# Mesocricetus auratus Idh2, Isocitrate dehydrogenase

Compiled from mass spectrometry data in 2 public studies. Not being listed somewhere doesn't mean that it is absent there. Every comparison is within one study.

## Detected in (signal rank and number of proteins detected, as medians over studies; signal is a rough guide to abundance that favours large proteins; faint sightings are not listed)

- BHK-21 cells	rank 210 of 7000 (1 study)
- inferior colliculus	rank 260 of 5000 (1 study)

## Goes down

- hamster BHK-21 fibroblast cells | 4 °C cold exposure vs 37 °C | 1.4-fold (n=4)